Mus musculus Serine/threonine-protein kinase MARK2 (Mark2) (entries 1 to 169 of 339)

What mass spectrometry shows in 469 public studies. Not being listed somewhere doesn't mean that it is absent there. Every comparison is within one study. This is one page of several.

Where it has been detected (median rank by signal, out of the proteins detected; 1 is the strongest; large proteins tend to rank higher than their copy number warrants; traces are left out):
- mini-oocytes  no. 260 of 6000 (1 study)
- late 2-cell embryo  no. 850 of 5200 (2 studies, 640 to 1100)
- late 1-cell embryo  no. 880 of 5200 (2 studies, 740 to 1000)
- natural killer cells  no. 960 of 4600 (1 study)
- ML-1 cells  no. 1200 of 7000 (1 study)
- kidney glomerulus  no. 1400 of 8800 (1 study)
- distal colon  no. 1100 of 6000 (1 study)
- MII oocytes  no. 1100 of 5200 (2 studies, 910 to 1300)
- proximal colon  no. 1200 of 5900 (1 study)
- podocytes  no. 1100 of 5500 (2 studies, 980 to 1300)
- induced regulatory T cells  no. 970 of 3800 (1 study)
- striatum  no. 1200 of 5400 (8 studies, middle half 1000 to 1300)
- prefrontal cortex  no. 1200 of 5600 (4 studies, 760 to 1600)
- ileum  no. 1200 of 6100 (1 study)
- lymph node T cells  no. 1300 of 7000 (1 study)
- full-grown oocytes  no. 1000 of 3800 (2 studies, 240 to 1800)
- lung neutrophils  no. 1100 of 4200 (1 study)
- Hepa 1-6 cells  no. 1400 of 7800 (1 study)
- olfactory bulb  no. 1200 of 5200 (2 studies, 1100 to 1300)
- glomerular endothelial cells  no. 1100 of 4000 (1 study)
- frontal cortex  no. 1300 of 5400 (2 studies, 840 to 1700)
- colon epithelial cells  no. 1300 of 5800 (4 studies, 980 to 1900)
- AML12 cells  no. 1200 of 4100 (3 studies, 810 to 2200)
- thalamus  no. 1800 of 8800 (1 study)
- small intestine  no. 1500 of 6000 (2 studies, 1400 to 1500)
- glomeruli  no. 1900 of 9700 (1 study)
- Th17 cells  no. 1500 of 6000 (1 study)
- cerebral cortex  no. 1300 of 4800 (14 studies, middle half 940 to 1500)
- reticulocytes  no. 970 of 2500 (1 study)
- spermatocytes  no. 1700 of 7000 (1 study)
- hippocampus  no. 1300 of 4400 (35 studies, middle half 1000 to 1600)
- Th2 cells  no. 1700 of 7200 (2 studies, 1000 to 2400)
- mast cells  no. 1700 of 6600 (1 study)
- lung adenocarcinoma cells  no. 1500 of 5500 (1 study)
- cultured hippocampal neurons  no. 1400 of 4400 (1 study)
- large intestine  no. 1800 of 7300 (1 study)
- naive CD8+ T cells  no. 1500 of 4700 (2 studies, 1400 to 1500)
- mesangial cells  no. 1300 of 3500 (1 study)
- cytotoxic T cells  no. 1700 of 6600 (5 studies, 660 to 2200)
- round spermatids  no. 1700 of 6100 (2 studies, 1600 to 1700)
- MutuDC cells  no. 1700 of 6400 (1 study)
- activated CD4+ T cells  no. 1500 of 4600 (2 studies, 1200 to 1700)
- brain  no. 1600 of 5500 (38 studies, middle half 1200 to 2000)
- forebrain excitatory neurons  no. 1500 of 4700 (1 study)
- MH22a cells  no. 1800 of 6300 (1 study)
- intestinal organoids  no. 1500 of 4600 (3 studies, 1400 to 2600)
- cerebral microvessels  no. 1100 of 2300 (1 study)
- thoracic aorta  no. 2000 of 7900 (1 study)
- corpus callosum  no. 1600 of 5100 (2 studies, 1400 to 1900)
- bone marrow neutrophils  no. 1500 of 4100 (2 studies, 950 to 2000)
- naive CD4+ T cells  no. 1500 of 4200 (2 studies, 1400 to 1600)
- blood progenitor cells  no. 2100 of 8300 (1 study)
- activated B cells  no. 2100 of 7800 (2 studies, 1800 to 2300)
- colon (Mus musculus with Citrobacter rodentium)  no. 1600 of 4700 (1 study)
- spleen B cells  no. 1800 of 5900 (2 studies, 1800 to 1900)
- primary neurons  no. 2300 of 9200 (1 study)
- blood basophils  no. 1400 of 3700 (1 study)
- forebrain  no. 2100 of 7600 (1 study)
- spermatogonia  no. 1900 of 5900 (2 studies, 1600 to 2100)
- immortalized bone marrow-derived macrophages  no. 1700 of 5100 (3 studies, 810 to 2500)
- synovial fluid cells  no. 1400 of 3100 (1 study)
- nucleus pulposus  no. 1600 of 4300 (1 study)
- gastric epithelial cells  no. 1600 of 4400 (1 study)
- CD8+ T cells  no. 2000 of 6600 (13 studies, middle half 1800 to 2500)
- bone marrow pro/pre-B cells  no. 1600 of 4200 (1 study)
- embryo  no. 1800 of 5400 (2 studies, 1400 to 2200)
- nucleus accumbens  no. 1500 of 3600 (2 studies, 840 to 2100)
- hypothalamus  no. 2000 of 6300 (5 studies, 1600 to 3200)
- cortical astrocytes  no. 2000 of 6500 (1 study)
- neuroblastoma tumor  no. 2300 of 8200 (2 studies)
- bone marrow inflammatory monocytes  no. 2100 of 6700 (1 study)
- kidney abscess (Mus musculus with Staphylococcus aureus)  no. 1200 of 2100 (1 study)
- paw skin  no. 2100 of 6900 (2 studies, 1900 to 2400)
- cortex  no. 1500 of 3400 (4 studies, 800 to 2800)
- colon epithelium (Mus musculus with Citrobacter rodentium)  no. 2000 of 6300 (1 study)
- spinal cord macrophages  no. 2400 of 8400 (1 study)
- intestinal epithelial cells  no. 2200 of 7300 (1 study)
- gonadal white adipocytes  no. 2300 of 7600 (1 study)
- mixed forebrain culture  no. 1600 of 3300 (1 study)
- T cells  no. 1900 of 5100 (4 studies, 1100 to 2500)
- hippocampal neurons  no. 2300 of 7300 (2 studies, 1500 to 3200)
- leukemia stem cells  no. 2100 of 6100 (2 studies, 870 to 3400)
- MIN6 cells  no. 2500 of 8300 (1 study)
- NSC-34 cells  no. 2200 of 6300 (1 study)
- preosteoclasts  no. 2100 of 5600 (1 study)
- liver sinusoidal endothelial cells  no. 2300 of 6500 (1 study)
- hippocampal CA pyramidal cell layer  no. 1700 of 3800 (1 study)
- hepatoma cells  no. 2600 of 8600 (1 study)
- cortical neurons  no. 2200 of 5800 (6 studies, 1300 to 2900)
- head  no. 2200 of 5800 (1 study)
- blood myeloid cells  no. 2200 of 6000 (1 study)
- Purkinje cells  no. 1500 of 2600 (1 study)
- bone marrow  no. 2300 of 6200 (3 studies, 1800 to 3100)
- peritoneal exudate cells  no. 2000 of 4700 (1 study)
- CGR8 cells  no. 2200 of 6000 (1 study)
- cerebellum  no. 2200 of 5700 (8 studies, middle half 1400 to 2700)
- peritoneal mast cells  no. 2000 of 4700 (1 study)
- heart left ventricle  no. 2000 of 4700 (2 studies, 1500 to 2500)
- IMG microglial cells  no. 2600 of 7700 (2 studies, 1800 to 3400)
- femur  no. 2300 of 6200 (1 study)
- calvarial osteoblasts  no. 2100 of 4800 (1 study)
- cecum  no. 1900 of 4200 (1 study)
- LM3 cells  no. 2300 of 5800 (1 study)
- blastocyst  no. 2100 of 5100 (2 studies, 1900 to 2300)
- testis  no. 2400 of 6600 (6 studies, 1800 to 3700)
- bone marrow-derived macrophages  no. 2400 of 6200 (8 studies, middle half 2100 to 2600)
- oocytes  no. 1800 of 3700 (3 studies, 1500 to 3700)
- alveolar macrophages  no. 1900 of 4000 (1 study)
- pancreas  no. 2600 of 7400 (2 studies, 1100 to 4100)
- pancreatic cancer organoids  no. 2200 of 5100 (1 study)
- alveolar type 2 cells  no. 1900 of 3700 (1 study)
- glomerulus  no. 2200 of 5100 (4 studies, 1900 to 3200)
- gonadal adipose tissue  no. 2500 of 6400 (1 study)
- pelvis  no. 2400 of 6100 (1 study)
- dentate gyrus granule cell layer  no. 1900 of 3700 (1 study)
- intestine  no. 2700 of 7600 (3 studies, 2500 to 3600)
- C2C12 cells  no. 2600 of 7200 (1 study)
- CD4+ T cells  no. 2600 of 7100 (7 studies, 900 to 2900)
- T-cell blasts  no. 2000 of 4100 (1 study)
- N9 microglia  no. 2500 of 6300 (1 study)
- medial prefrontal cortex  no. 1500 of 2400 (1 study)
- kidney tubules  no. 2500 of 6100 (2 studies, 2400 to 2500)
- lung  no. 2500 of 6000 (14 studies, middle half 2000 to 3300)
- cultured microglia  no. 2700 of 7000 (1 study)
- anterior presomitic mesoderm  no. 2800 of 7500 (1 study)
- Paneth cells (Mus musculus with Salmonella enterica)  no. 2200 of 4600 (1 study)
- γδT17 cells  no. 2500 of 6100 (1 study)
- cortical thymic epithelial cells  no. 1800 of 2900 (1 study)
- B cells  no. 2700 of 6800 (2 studies, 1600 to 3700)
- midbrain  no. 2300 of 5100 (1 study)
- RAW264.7 cells  no. 2600 of 6200 (1 study)
- colon  no. 2300 of 4800 (7 studies, 2100 to 4100)
- forearm bone  no. 2600 of 6400 (1 study)
- activated splenocytes  no. 2300 of 5000 (1 study)
- small cell lung cancer cells  no. 2500 of 5700 (1 study)
- embryonic stem cells  no. 2400 of 5300 (20 studies, middle half 2200 to 2600)
- liver endothelial cells  no. 2100 of 4100 (1 study)
- posterior presomitic mesoderm  no. 2900 of 7400 (1 study)
- small intestine epithelium  no. 2300 of 4900 (1 study)
- primary myoblasts  no. 2600 of 6000 (1 study)
- Paneth cells  no. 2300 of 4600 (1 study)
- gastruloids  no. 2400 of 5000 (1 study)
- mIMCD-3 cells  no. 2400 of 5100 (2 studies, 1500 to 3300)
- quadriceps muscle  no. 2300 of 4700 (2 studies, 1200 to 3500)
- hematopoietic progenitor cells  no. 2800 of 6600 (1 study)
- microglia  no. 2900 of 7000 (5 studies, 2700 to 3600)
- MEF cells  no. 2500 of 5100 (1 study)
- Ba/F3 cells  no. 2500 of 5300 (2 studies, 2100 to 3000)
- stomach  no. 3100 of 7700 (3 studies, 1900 to 3200)
- thymus  no. 3100 of 7800 (3 studies, 1600 to 4500)
- somites  no. 3000 of 7500 (1 study)
- AML cells  no. 2600 of 5600 (1 study)
- KPK cells  no. 2100 of 3700 (1 study)
- spleen  no. 3100 of 7500 (9 studies, middle half 2400 to 3400)
- right ventricle  no. 2500 of 4900 (3 studies, 2300 to 2900)
- splenic red pulp macrophages  no. 2800 of 6400 (1 study)
- jejunum  no. 3100 of 7600 (2 studies)
- tenocytes  no. 2800 of 6200 (1 study)
- adipose tissue  no. 2900 of 6500 (1 study)
- epididymal white adipose tissue  no. 2500 of 4800 (3 studies, 1600 to 4600)
- BMA3.1A7 cells  no. 2700 of 5500 (1 study)
- kidney  no. 2800 of 5900 (14 studies, middle half 2200 to 3200)
- retina  no. 2500 of 4800 (5 studies, 1700 to 3000)
- cortico-hippocampal neurons  no. 2200 of 3800 (1 study)
- spinal cord  no. 2700 of 5300 (2 studies, 2000 to 3300)
- Hoxb8-derived neutrophils  no. 2300 of 3900 (1 study)
- hepatocytes  no. 3100 of 7100 (2 studies, 2800 to 3400)
- right atrium  no. 2700 of 5500 (2 studies, 2400 to 3100)
- subcutaneous white adipose tissue  no. 2900 of 6100 (3 studies, 2600 to 4600)